Title: Enriched plasma membrane fraction compared with whole-cell lysate in human HEK293 cells

HEK293 human embryonic kidney-derived cells were fractionated to enrich the plasma membrane. This page compares that fraction with the whole-cell lysate to show which proteins the enrichment concentrates and which it removes.

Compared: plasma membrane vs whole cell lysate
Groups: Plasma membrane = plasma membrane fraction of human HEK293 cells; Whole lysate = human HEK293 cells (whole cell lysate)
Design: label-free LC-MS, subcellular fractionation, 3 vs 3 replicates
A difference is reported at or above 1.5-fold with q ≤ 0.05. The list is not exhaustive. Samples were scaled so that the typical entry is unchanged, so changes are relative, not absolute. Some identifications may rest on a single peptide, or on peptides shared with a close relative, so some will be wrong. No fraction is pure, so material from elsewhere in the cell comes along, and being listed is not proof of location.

Of 881 proteins compared, 49 were higher and 29 lower in “Plasma membrane” than in “Whole lysate”.

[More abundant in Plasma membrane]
SLC29A1 [Q99808] | 59×
ANXA2 [P07355] | 55×
JUP [P14923] | 53×
PLXNB2 [O15031] | 51×
ERBIN [Q96RT1] | 45×
BAIAP2 [I3L4C2] | 43×
FARP1 [C9JME2] | 39×
ATP2B1 [P20020] | 37×
MYO1D [O94832] | 35×
H0Y7L2 (Dedicator of cytokinesis protein 7) | 34×
YES1 [J3QRU1] | 32×
DIP2C [A0A0U1RQW6] | 31×
A0A0D9SF60 (Plakophilin-4) | 30×
SCRIB [A0A0G2JPP5] | 28×
RP2 [O75695] | 27×
ADAM10 [O14672] | 27×
TPBG [Q13641] | 24×
ITGB1 [P05556] | 23×
CD276 [Q5ZPR3] | 23×
FERMT2 [Q96AC1] | 21×
GNB1 [P62873] | 19×
GNAS [P63092] | 19×
DIP2B [Q9P265] | 19×
STK11IP [Q8N1F8] | 18×
CNP [P09543] | 17×
PRKAA1 [Q13131] | 17×
LNPEP [Q9UIQ6] | 17×
FLOT1 [O75955] | 17×
CTNNA1 [P35221] | 15×
CXADR [P78310] | 15×
BMP2K [Q9NSY1] | 15×
SLC39A14 [Q15043] | 14×
SNTB1 [Q13884] | 14×
LAMP1 [P11279] | 13×
EZR [P15311] | 12×
SLC1A5 [Q15758] | 11×
NPC1 [O15118] | 11×
IRS4 [O14654] | 10×
RAB11FIP5 [Q9BXF6] | 9.3×
CTNND1 [C9JZR2] | 9.2×
ULBP1 [Q9BZM6] | 7.8×
MYL6 [G8JLA2] | 7.7×
ACTN1 [P12814] | 6.7×
TLN1 [Q9Y490] | 6.5×
SPTBN1 [Q01082] | 6.2×
IQGAP1 [P46940] | 6.1×
SEPTIN7 [E7ES33] | 6×
HSD17B4 [P51659] | 5.5×
CAD [F8VPD4] | 4.5×

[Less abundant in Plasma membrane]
H4C1 [P62805] | 410×
HNRNPA3 [P51991] | 130×
SRSF3 [P84103] | 61×
AKR1B1 [P15121] | 32×
HNRNPA2B1 [P22626] | 24×
SF3B2 [Q13435] | 22×
DDX23 [Q9BUQ8] | 21×
USP9X [Q93008] | 19×
GALNT2 [Q10471] | 19×
SUPT5H [O00267] | 18×
SNRPD2 [P62316] | 18×
TOP1 [P11387] | 17×
MAT2A [P31153] | 17×
SNRPD1 [P62314] | 14×
SFPQ [P23246] | 13×
LMNA [P02545] | 12×
HNRNPR [O43390] | 12×
DDX21 [Q9NR30] | 11×
MATR3 [A8MXP9] | 11×
HNRNPH3 [P31942] | 9.7×
SSRP1 [Q08945] | 7.5×
NPM1 [P06748] | 7×
HNRNPK [P61978] | 7×
RPS4X [P62701] | 6.5×
HNRNPL [P14866] | 6.4×
ETFB [P38117] | 6.3×
HDLBP [A0A024R4E5] | 6×
LMNB1 [P20700] | 5.8×
PARP1 [P09874] | 4.6×

Proteins higher in the plasma membrane fraction include transporters and pumps (SLC29A1, ATP2B1), ADAM10, integrin beta-1, flotillin-1 and cell-junction and polarity proteins such as plakoglobin, alpha-catenin, plakophilin-4, scribble and erbin. Those depleted are mainly nuclear: histone H4, hnRNPs, snRNP and splicing factors, topoisomerase 1 and lamins A/C and B1.